## Protein content of human tamoxifen-resistant MCF-7 breast cancer mammospheres (rows 1–470 of 6121)

This tamoxifen-resistant line was derived from MCF-7, an estrogen receptor-positive breast cancer cell line, by long-term culture with rising and then chronic doses of 4-hydroxytamoxifen, the active metabolite of the anti-estrogen tamoxifen. The cells were grown as floating spheres (mammospheres) in serum-free medium with B-27 and EGF, which enriches stem-like cancer cells. Second-generation spheres were analysed as whole-cell extracts, without further treatment.

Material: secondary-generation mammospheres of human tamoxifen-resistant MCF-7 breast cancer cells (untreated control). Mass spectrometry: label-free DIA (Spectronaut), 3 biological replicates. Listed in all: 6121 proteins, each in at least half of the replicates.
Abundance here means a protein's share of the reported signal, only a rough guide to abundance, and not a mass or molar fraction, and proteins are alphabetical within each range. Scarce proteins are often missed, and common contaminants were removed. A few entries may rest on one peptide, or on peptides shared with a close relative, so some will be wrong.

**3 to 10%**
KRT8 (Keratin, type II cytoskeletal 8); PTMA (Prothymosin alpha).

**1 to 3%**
HSP90AA1 (Heat shock protein HSP 90-alpha); HSP90AB1 (Heat shock protein HSP 90-beta).

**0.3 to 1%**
AHCY (Adenosylhomocysteinase); CCT4 (T-complex protein 1 subunit delta); CLIC1 (Chloride intracellular channel protein 1); CLTC (Clathrin heavy chain 1); EEF1G (Elongation factor 1-gamma); EEF2 (Elongation factor 2); H1-4 (Histone H1.4); HSPA1A/HSPA1B (Heat shock 70 kDa protein 1A); KRT19 (Keratin, type I cytoskeletal 19); LDHA (L-lactate dehydrogenase A chain); PEBP1 (Phosphatidylethanolamine-binding protein 1); PGK1 (Phosphoglycerate kinase 1); POTEF (POTE ankyrin domain family member F); PPIA (Peptidyl-prolyl cis-trans isomerase A); PRDX2 (Peroxiredoxin-2); PRDX6 (Peroxiredoxin-6); PTMS (Parathymosin); RPL6 (Large ribosomal subunit protein eL6); RPS14 (Small ribosomal subunit protein uS11); RPS25 (Small ribosomal subunit protein eS25); RPS4X (Small ribosomal subunit protein eS4, X isoform); S100A11 (Protein S100-A11); SLC25A5 (ADP/ATP translocase 2); TFF1 (Trefoil factor 1); TKT (Transketolase).
TPI1 (Triosephosphate isomerase); TUBB4B (Tubulin beta-4B chain).

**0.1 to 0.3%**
ACLY (ATP-citrate synthase); AHNAK (Neuroblast differentiation-associated protein AHNAK); ANP32B (Acidic leucine-rich nuclear phosphoprotein 32 family member B); ANXA6 (Annexin A6); ARPC5 (Actin-related protein 2/3 complex subunit 5); ASS1 (Argininosuccinate synthase); ATIC (Bifunctional purine biosynthesis protein ATIC); ATP1A1 (Sodium/potassium-transporting ATPase subunit alpha-1); ATP5F1A (ATP synthase F(1) complex subunit alpha, mitochondrial).
ATP5F1C (ATP synthase F(1) complex subunit gamma, mitochondrial); BANF1 (Barrier-to-autointegration factor); BASP1 (Brain acid soluble protein 1); C1QBP (Complement component 1 Q subcomponent-binding protein, mitochondrial); CACYBP (Calcyclin-binding protein); CAD (Multifunctional protein CAD); CAPN1 (Calpain-1 catalytic subunit); CBX3 (Chromobox protein homolog 3); CCT6A (T-complex protein 1 subunit zeta).
CCT7 (T-complex protein 1 subunit eta); CCT8 (T-complex protein 1 subunit theta); CDC42 (Cell division control protein 42 homolog); CORO1B (Coronin-1B); COX4I1 (Cytochrome c oxidase subunit 4 isoform 1, mitochondrial); COX5B (Cytochrome c oxidase subunit 5B, mitochondrial); CSE1L (Exportin-2); CSTB (Cystatin-B); CTTN (Src substrate cortactin).
CYC1 (Cytochrome c1, heme protein, mitochondrial); CYCS (Cytochrome c); DBI (Acyl-CoA-binding protein); DHX9 (ATP-dependent RNA helicase A); DLST (Dihydrolipoyllysine-residue succinyltransferase component of 2-oxoglutarate dehydrogenase complex, mitochondrial); ECHS1 (Enoyl-CoA hydratase, mitochondrial); EEF1B2 (Elongation factor 1-beta); EIF4A3 (Eukaryotic initiation factor 4A-III); ERH (Enhancer of rudimentary homolog).
ERP29 (Endoplasmic reticulum resident protein 29); ETFB (Electron transfer flavoprotein subunit beta); EZR (Ezrin); FAU (Ubiquitin-like FUBI-ribosomal protein eS30 fusion protein); FKBP4 (Peptidyl-prolyl cis-trans isomerase FKBP4); G6PD (Glucose-6-phosphate 1-dehydrogenase); GAPDH (Glyceraldehyde-3-phosphate dehydrogenase); GART (Trifunctional purine biosynthetic protein adenosine-3); GDI2 (Rab GDP dissociation inhibitor beta).
GLO1 (Lactoylglutathione lyase); GOT2 (Aspartate aminotransferase, mitochondrial); GSTM3 (Glutathione S-transferase Mu 3); GSTO1 (Glutathione S-transferase omega-1); H1-2 (Histone H1.2); H1-3 (Histone H1.3); H1-5 (Histone H1.5); H4C1 (Histone H4); HDGF (Hepatoma-derived growth factor).
HK1 (Hexokinase-1); HMGB1 (High mobility group protein B1); HMGB2 (High mobility group protein B2); HNRNPAB (Heterogeneous nuclear ribonucleoprotein A/B); HNRNPF (Heterogeneous nuclear ribonucleoprotein F); HPRT1 (Hypoxanthine-guanine phosphoribosyltransferase); HSPA4 (Heat shock 70 kDa protein 4); IDH1 (Isocitrate dehydrogenase [NADP] cytoplasmic); IDH2 (Isocitrate dehydrogenase [NADP], mitochondrial).
KARS1 (Lysine--tRNA ligase); LINC00208 (Putative uncharacterized protein encoded by LINC00208); LMAN2 (Vesicular integral-membrane protein VIP36); LRRC59 (Leucine-rich repeat-containing protein 59); LXN (Latexin); MDH2 (Malate dehydrogenase, mitochondrial); MIEN1 (Migration and invasion enhancer 1); MIF (Macrophage migration inhibitory factor); NME1 (Nucleoside diphosphate kinase A).
NUCKS1 (Nuclear ubiquitous casein and cyclin-dependent kinase substrate 1); OAT (Ornithine aminotransferase, mitochondrial); PA2G4 (Proliferation-associated protein 2G4); PCBP1 (Poly(rC)-binding protein 1); PCNA (Proliferating cell nuclear antigen); PDIA6 (Protein disulfide-isomerase A6); PFKL (ATP-dependent 6-phosphofructokinase, liver type); PGAM1 (Phosphoglycerate mutase 1); PGRMC1 (Membrane-associated progesterone receptor component 1).
PI4KB (Phosphatidylinositol 4-kinase beta); PRDX3 (Thioredoxin-dependent peroxide reductase, mitochondrial); PRDX5 (Peroxiredoxin-5, mitochondrial); PREP (Prolyl endopeptidase); PRKCSH (Glucosidase 2 subunit beta); PSAP (Prosaposin); PSMA5 (Proteasome subunit alpha type-5); PSMB1 (Proteasome subunit beta type-1); PSMC1 (26S proteasome regulatory subunit 4).
PSMC2 (26S proteasome regulatory subunit 7); PSME1 (Proteasome activator complex subunit 1); PSME2 (Proteasome activator complex subunit 2); PYM1 (Partner of Y14 and mago); RAB34 (Ras-related protein Rab-34, isoform NARR); REEP5 (Receptor expression-enhancing protein 5); RNH1 (Ribonuclease inhibitor); RPL10A (Large ribosomal subunit protein uL1); RPL12 (Large ribosomal subunit protein uL11).
RPL13 (Large ribosomal subunit protein eL13); RPL14 (Large ribosomal subunit protein eL14); RPL19 (Large ribosomal subunit protein eL19); RPL24 (Large ribosomal subunit protein eL24); RPL29 (Large ribosomal subunit protein eL29); RPL32 (Large ribosomal subunit protein eL32); RPL34 (Large ribosomal subunit protein eL34); RPL35 (Large ribosomal subunit protein uL29); RPL35A (Large ribosomal subunit protein eL33).
RPL7 (Large ribosomal subunit protein uL30); RPS12 (Small ribosomal subunit protein eS12); RPS13 (Small ribosomal subunit protein uS15); RPS18 (Small ribosomal subunit protein uS13); RPS23 (Small ribosomal subunit protein uS12); RPS28 (Small ribosomal subunit protein eS28); RPS9 (Small ribosomal subunit protein uS4); RPSA (Small ribosomal subunit protein uS2); S100A13 (Protein S100-A13).
S100A6 (Protein S100-A6); SEC22B (Vesicle-trafficking protein SEC22b); SF3B3 (Splicing factor 3B subunit 3); SFN (14-3-3 protein sigma); SFPQ (Splicing factor, proline- and glutamine-rich); SH3BGRL (Adapter SH3BGRL); SHMT2 (Serine hydroxymethyltransferase, mitochondrial); SND1 (Staphylococcal nuclease domain-containing protein 1); SNRPD3 (Small nuclear ribonucleoprotein Sm D3).
SOD1 (Superoxide dismutase [Cu-Zn]); SSB (Lupus La protein); STIP1 (Stress-induced-phosphoprotein 1); SUB1 (Activated RNA polymerase II transcriptional coactivator p15); TBCA (Tubulin-specific chaperone A); TMSB10 (Thymosin beta-10); TMSB4X (Thymosin beta-4); TUFM (Elongation factor Tu, mitochondrial); TXN (Thioredoxin).
UBA1 (Ubiquitin-like modifier-activating enzyme 1); UGDH (UDP-glucose 6-dehydrogenase); UQCR10 (Cytochrome b-c1 complex subunit 9); UQCRC1 (Cytochrome b-c1 complex subunit 1, mitochondrial); XRCC5 (X-ray repair cross-complementing protein 5); YWHAB (14-3-3 protein beta/alpha); YWHAG (14-3-3 protein gamma).

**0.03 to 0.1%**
ABHD11 (sn-1-specific diacylglycerol lipase ABHD11); ACADSB (Short/branched chain specific acyl-CoA dehydrogenase, mitochondrial); ACADVL (Very long-chain specific acyl-CoA dehydrogenase, mitochondrial); ACAT2 (Acetyl-CoA acetyltransferase, cytosolic); ACP1 (Low molecular weight phosphotyrosine protein phosphatase); ACTR2 (Actin-related protein 2); ADH5 (Alcohol dehydrogenase class-3); AK1 (Adenylate kinase isoenzyme 1); ALDH18A1 (Delta-1-pyrroline-5-carboxylate synthase); ALDH4A1 (Delta-1-pyrroline-5-carboxylate dehydrogenase, mitochondrial); ALDH6A1 (Methylmalonate-semialdehyde/malonate-semialdehyde dehydrogenase [acylating], mitochondrial); ALDH9A1 (4-trimethylaminobutyraldehyde dehydrogenase); ANKS1B (Ankyrin repeat and sterile alpha motif domain-containing protein 1B); ANXA7 (Annexin A7); AP1B1 (AP-1 complex subunit beta-1); AP1G1 (AP-1 complex subunit gamma-1); APEH (Acylamino-acid-releasing enzyme); APEX1 (DNA repair nuclease/redox regulator APEX1); APMAP (Adipocyte plasma membrane-associated protein); ARF5 (ADP-ribosylation factor 5).
ARL3 (ADP-ribosylation factor-like protein 3); ARL8B (ADP-ribosylation factor-like protein 8B); ARMT1 (Damage-control phosphatase ARMT1); ARPC2 (Actin-related protein 2/3 complex subunit 2); ARPC3 (Actin-related protein 2/3 complex subunit 3); ASMTL (Probable bifunctional dTTP/UTP pyrophosphatase/methyltransferase protein); ASNS (Asparagine synthetase [glutamine-hydrolyzing]); ATP2A3 (Sarcoplasmic/endoplasmic reticulum calcium ATPase 3); ATP5F1B (ATP synthase F(1) complex subunit beta, mitochondrial); ATP5F1D (ATP synthase F(1) complex subunit delta, mitochondrial); ATP5F1E/ATP5F1EP2 (ATP synthase F(1) complex subunit epsilon, mitochondrial); ATP5ME (ATP synthase F(0) complex subunit e, mitochondrial); ATP5PD (ATP synthase peripheral stalk subunit d, mitochondrial); ATP5PO (ATP synthase peripheral stalk subunit OSCP, mitochondrial); ATP6V1A (V-type proton ATPase catalytic subunit A); BCAP31 (B-cell receptor-associated protein 31); BET1L (BET1-like protein); BLOC1S2 (Biogenesis of lysosome-related organelles complex 1 subunit 2); BRK1 (Protein BRICK1); BUB3 (Mitotic checkpoint protein BUB3).
CALU (Calumenin); CAMK2D (Calcium/calmodulin-dependent protein kinase type II subunit delta); CAND1 (Cullin-associated NEDD8-dissociated protein 1); CAPZA1 (F-actin-capping protein subunit alpha-1); CAPZB (F-actin-capping protein subunit beta); CARHSP1 (Calcium-regulated heat-stable protein 1); CBR1 (Carbonyl reductase [NADPH] 1); CD59 (CD59 glycoprotein); CD63 (CD63 antigen); CD9 (CD9 antigen); CHPF (Chondroitin sulfate synthase 2); CHTOP (Chromatin target of PRMT1 protein); CKAP4 (Cytoskeleton-associated protein 4); CLTB (Clathrin light chain B); CMBL (Carboxymethylenebutenolidase homolog); CNBP (CCHC-type zinc finger nucleic acid binding protein); CNDP2 (Cytosolic non-specific dipeptidase); COL11A2 (Collagen alpha-2(XI) chain); COPB1 (Coatomer subunit beta); COPG1 (Coatomer subunit gamma-1).
COPZ2 (Coatomer subunit zeta-2); COX6B1 (Cytochrome c oxidase subunit 6B1); COX6C (Cytochrome c oxidase subunit 6C); COX7A2 (Cytochrome c oxidase subunit 7A2, mitochondrial); CPNE3 (Copine-3); CPT1A (Carnitine O-palmitoyltransferase 1, liver isoform); CRABP2 (Cellular retinoic acid-binding protein 2); DAD1 (Dolichyl-diphosphooligosaccharide--protein glycosyltransferase subunit DAD1); DCTPP1 (dCTP pyrophosphatase 1); DDX17 (Probable ATP-dependent RNA helicase DDX17); DDX6 (Probable ATP-dependent RNA helicase DDX6); DHRS4 (Dehydrogenase/reductase SDR family member 4); DHX15 (ATP-dependent RNA helicase DHX15); DNAJA1 (DnaJ homolog subfamily A member 1); DNAJA2 (DnaJ homolog subfamily A member 2); DNPH1 (5-hydroxymethyl-dUMP N-hydrolase); DPM3 (Dolichol-phosphate mannosyltransferase subunit 3); DSP (Desmoplakin); DYNLL2 (Dynein light chain 2, cytoplasmic); EDC4 (Enhancer of mRNA-decapping protein 4).
EEF1A2 (Elongation factor 1-alpha 2); EIF2S1 (Eukaryotic translation initiation factor 2 subunit 1); EIF2S2 (Eukaryotic translation initiation factor 2 subunit 2); EIF3A (Eukaryotic translation initiation factor 3 subunit A); EIF3B (Eukaryotic translation initiation factor 3 subunit B); EIF3F (Eukaryotic translation initiation factor 3 subunit F); EIF4A1 (Eukaryotic initiation factor 4A-I); EIF4B (Eukaryotic translation initiation factor 4B); EIF4E (Eukaryotic translation initiation factor 4E); EIF5 (Eukaryotic translation initiation factor 5); ELAPOR1 (Endosome/lysosome-associated apoptosis and autophagy regulator 1); EPRS1 (Bifunctional glutamate/proline--tRNA ligase); ERGIC1 (Endoplasmic reticulum-Golgi intermediate compartment protein 1); ESYT1 (Extended synaptotagmin-1); EXOSC7 (Exosome complex component RRP42); FAM136A (Protein FAM136A); FARSB (Phenylalanine--tRNA ligase beta subunit); FASN (Fatty acid synthase); FKBP2 (Peptidyl-prolyl cis-trans isomerase FKBP2); FKBP3 (Peptidyl-prolyl cis-trans isomerase FKBP3).
FKBP5 (Peptidyl-prolyl cis-trans isomerase FKBP5); FKRP (Ribitol 5-phosphate transferase FKRP); FXYD3 (FXYD domain-containing ion transport regulator 3); GANAB (Neutral alpha-glucosidase AB); GCN1 (Stalled ribosome sensor GCN1); GEMIN5 (Gem-associated protein 5); GET3 (ATPase GET3); GLG1 (Golgi apparatus protein 1); GLRX3 (Glutaredoxin-3); GMPS (GMP synthase [glutamine-hydrolyzing]); GOT1 (Aspartate aminotransferase, cytoplasmic); GPD2 (Glycerol-3-phosphate dehydrogenase, mitochondrial); GPI (Glucose-6-phosphate isomerase); GRPEL1 (GrpE protein homolog 1, mitochondrial); GSN (Gelsolin); GTF3C4 (General transcription factor 3C polypeptide 4); H1-10 (Histone H1.10); H2BC12/H2BC12L/H2BC5/… (Histone H2B type 1-K); HMGCS1 (Hydroxymethylglutaryl-CoA synthase, cytoplasmic); HNRNPK (Heterogeneous nuclear ribonucleoprotein K).
HSPH1 (Heat shock protein 105 kDa); IARS2 (Isoleucine--tRNA ligase, mitochondrial); IDI1 (Isopentenyl-diphosphate Delta-isomerase 1); ILF3 (Interleukin enhancer-binding factor 3); IPO7 (Importin-7); KATNAL2 (Katanin p60 ATPase-containing subunit A-like 2); LAMP1 (Lysosome-associated membrane glycoprotein 1); LAMP2 (Lysosome-associated membrane glycoprotein 2); LAP3 (Cytosol aminopeptidase); LGALS1 (Galectin-1); LMAN1 (Protein ERGIC-53); LMNB1 (Lamin-B1); LMNB2 (Lamin-B2); LRATD2 (Protein LRATD2); LTA4H (Leukotriene A-4 hydrolase); MAPRE1 (Microtubule-associated protein RP/EB family member 1); MARCKSL1 (MARCKS-related protein); MAT2A (S-adenosylmethionine synthase isoform type-2); MCM3 (DNA replication licensing factor MCM3); MCM6 (DNA replication licensing factor MCM6).
MCM7 (DNA replication licensing factor MCM7); ME1 (NADP-dependent malic enzyme); MESD (LRP chaperone MESD); MGST2 (Microsomal glutathione S-transferase 2); MMUT (Methylmalonyl-CoA mutase, mitochondrial); MT-ATP6 (ATP synthase F(0) complex subunit a); NANS (N-acetylneuraminate-9-phosphate synthase); NARS1 (Asparagine--tRNA ligase, cytoplasmic); NDUFB11 (NADH dehydrogenase [ubiquinone] 1 beta subcomplex subunit 11, mitochondrial); NHERF1 (Na(+)/H(+) exchange regulatory cofactor NHE-RF1); NIBAN2 (Protein Niban 2); NRAS (GTPase NRas); NUDC (Nuclear migration protein nudC); NUTF2 (Nuclear transport factor 2); OLA1 (Obg-like ATPase 1); OPLAH (5-oxoprolinase); OXA1L (Mitochondrial inner membrane protein OXA1L); PABPN1 (Polyadenylate-binding protein 2); PAIP1 (Polyadenylate-binding protein-interacting protein 1); PAK2 (Serine/threonine-protein kinase PAK 2).
PAPSS1 (Bifunctional 3'-phosphoadenosine 5'-phosphosulfate synthase 1); PCBD1 (Pterin-4-alpha-carbinolamine dehydratase); PDAP1 (28 kDa heat- and acid-stable phosphoprotein); PDCD6 (Programmed cell death protein 6); PDCD6IP (Programmed cell death 6-interacting protein); PDHA1 (Pyruvate dehydrogenase E1 component subunit alpha, somatic form, mitochondrial); PFDN2 (Prefoldin subunit 2); PGAM5 (Serine/threonine-protein phosphatase PGAM5, mitochondrial); PGD (6-phosphogluconate dehydrogenase, decarboxylating); PGP (Glycerol-3-phosphate phosphatase); PHKA1 (Phosphorylase b kinase regulatory subunit alpha, skeletal muscle isoform); PNP (Purine nucleoside phosphorylase); POR (NADPH--cytochrome P450 reductase); PPA1 (Inorganic pyrophosphatase); PPA2 (Inorganic pyrophosphatase 2, mitochondrial); PPIL1 (Peptidyl-prolyl cis-trans isomerase-like 1); PPL (Periplakin); PPM1G (Protein phosphatase 1G); PREX1 (Phosphatidylinositol 3,4,5-trisphosphate-dependent Rac exchanger 1 protein); PRKDC (DNA-dependent protein kinase catalytic subunit).
PRPF19 (Pre-mRNA-processing factor 19); PRRC1 (Protein PRRC1); PSMA3 (Proteasome subunit alpha type-3); PSMA7 (Proteasome subunit alpha type-7); PSMB4 (Proteasome subunit beta type-4); PSMB5 (Proteasome subunit beta type-5); PSMB6 (Proteasome subunit beta type-6); PSMC4 (26S proteasome regulatory subunit 6B); PSMC6 (26S proteasome regulatory subunit 10B); PSMD11 (26S proteasome non-ATPase regulatory subunit 11); PSMD12 (26S proteasome non-ATPase regulatory subunit 12); PSMD14 (26S proteasome non-ATPase regulatory subunit 14); PSMD2 (26S proteasome non-ATPase regulatory subunit 2); PSMD3 (26S proteasome non-ATPase regulatory subunit 3); PSMD5 (26S proteasome non-ATPase regulatory subunit 5); PSMD6 (26S proteasome non-ATPase regulatory subunit 6); PYCARD (Apoptosis-associated speck-like protein containing a CARD); RAB10 (Ras-related protein Rab-10); RAB14 (Ras-related protein Rab-14); RAB1B (Ras-related protein Rab-1B).
RAB21 (Ras-related protein Rab-21); RAD23B (UV excision repair protein RAD23 homolog B); RARS1 (Arginine--tRNA ligase, cytoplasmic); RBX1 (E3 ubiquitin-protein ligase RBX1); RCC2 (Protein RCC2); RPL11 (Large ribosomal subunit protein uL5); RPL21 (Large ribosomal subunit protein eL21); RPL23A (Large ribosomal subunit protein uL23); RPL26 (Large ribosomal subunit protein uL24); RPL30 (Large ribosomal subunit protein eL30); RPL36 (Large ribosomal subunit protein eL36); RPL36AL (Ribosomal protein eL42-like); RPL38 (Large ribosomal subunit protein eL38); RPL39/RPL39P5 (Large ribosomal subunit protein eL39); RPLP1 (Large ribosomal subunit protein P1); RPLP2 (Large ribosomal subunit protein P2); RPN1 (Dolichyl-diphosphooligosaccharide--protein glycosyltransferase subunit 1); RPN2 (Dolichyl-diphosphooligosaccharide--protein glycosyltransferase subunit 2); RPS19 (Small ribosomal subunit protein eS19); RPS21 (Small ribosomal subunit protein eS21).
RPS24 (Small ribosomal subunit protein eS24); RPS26 (Small ribosomal subunit protein eS26); RPS27 (Small ribosomal subunit protein eS27); RPS6KB1 (Ribosomal protein S6 kinase beta-1); RPS7 (Small ribosomal subunit protein eS7); RPS8 (Small ribosomal subunit protein eS8); RTCB (RNA-splicing ligase RtcB homolog); RTN3 (Reticulon); RUVBL2 (RuvB-like 2); S100A14 (Protein S100-A14); S100A16 (Protein S100-A16); SCD (Stearoyl-CoA desaturase); SCIN (Scinderin); SDHA (Succinate dehydrogenase [ubiquinone] flavoprotein subunit, mitochondrial); SEC61B (Protein transport protein Sec61 subunit beta); SELENBP1 (Methanethiol oxidase); SERBP1 (SERPINE1 mRNA-binding protein 1); SERF2 (Small EDRK-rich factor 2); SF3B1 (Splicing factor 3B subunit 1); SFXN1 (Sideroflexin-1).
SH3BGRL3 (SH3 domain-binding glutamic acid-rich-like protein 3); SHPRH (E3 ubiquitin-protein ligase SHPRH); SLC25A1 (Tricarboxylate transport protein, mitochondrial); SLC25A24 (Mitochondrial adenyl nucleotide antiporter SLC25A24); SLC25A3 (Solute carrier family 25 member 3); SLC25A6 (ADP/ATP translocase 3); SNRNP70 (U1 small nuclear ribonucleoprotein 70 kDa); SNRPE (Small nuclear ribonucleoprotein E); SNX17 (Sorting nexin-17); SRP14 (Signal recognition particle 14 kDa protein); SRP9 (Signal recognition particle 9 kDa protein); SRSF1 (Serine/arginine-rich splicing factor 1); SRSF2 (Serine/arginine-rich splicing factor 2); SRSF3 (Serine/arginine-rich splicing factor 3); SSR1 (Translocon-associated protein subunit alpha); SSR4 (Translocon-associated protein subunit delta); STT3A (Dolichyl-diphosphooligosaccharide--protein glycosyltransferase subunit STT3A); STT3B (Dolichyl-diphosphooligosaccharide--protein glycosyltransferase subunit STT3B); TACO1 (Translational activator of cytochrome c oxidase 1); TARS1 (Threonine--tRNA ligase 1, cytoplasmic).
TFF3 (Trefoil factor 3); THEM6 (Protein THEM6); TIMM13 (Mitochondrial import inner membrane translocase subunit Tim13); TMED9 (Transmembrane emp24 domain-containing protein 9); TMEM109 (Voltage-gated monoatomic cation channel TMEM109); TMEM167A (Protein kish-A); TMEM258 (Dolichyl-diphosphooligosaccharide--protein glycosyltransferase subunit TMEM258); TMX1 (Thioredoxin-related transmembrane protein 1); TOMM70 (Mitochondrial import receptor subunit TOM70); TOP1 (DNA topoisomerase 1); TRAP1 (Heat shock protein 75 kDa, mitochondrial); TRIM28 (Transcription intermediary factor 1-beta); TTLL12 (Tubulin--tyrosine ligase-like protein 12); TUBA4B (Tubulin-like protein alpha-4B); TXNDC12 (Thioredoxin domain-containing protein 12); TXNDC5 (Thioredoxin domain-containing protein 5); U2AF1 (Splicing factor U2AF 35 kDa subunit); U2AF2 (Splicing factor U2AF 65 kDa subunit); UBA2 (SUMO-activating enzyme subunit 2); UBE2L3 (Ubiquitin-conjugating enzyme E2 L3).
UBE2M (NEDD8-conjugating enzyme Ubc12); UQCRH (Cytochrome b-c1 complex subunit 6, mitochondrial); UQCRQ (Cytochrome b-c1 complex subunit 8); USP5 (Ubiquitin carboxyl-terminal hydrolase 5); VAPA (Vesicle-associated membrane protein-associated protein A); VCL (Vinculin); VDAC1 (Non-selective voltage-gated ion channel VDAC1); VGF (Neurosecretory protein VGF); VPS29 (Vacuolar protein sorting-associated protein 29); VPS35 (Vacuolar protein sorting-associated protein 35); WDR1 (WD repeat-containing protein 1); WDR76 (WD repeat-containing protein 76); XPO5 (Exportin-5); XRCC6 (X-ray repair cross-complementing protein 6); XRN2 (5'-3' exoribonuclease 2); YWHAE (14-3-3 protein epsilon); ZCCHC4 (rRNA N(6)-adenosine-methyltransferase ZCCHC4).

Keratin 8 leads the list, with keratin 19, heat shock proteins, translation elongation factors, glycolytic enzymes and ribosomal proteins further down, a profile typical of a luminal epithelial line. The estrogen-responsive protein TFF1 is still among the more abundant proteins. Actin-like entries such as ACTBL2 and POTEF probably draw on peptides shared with ordinary actins.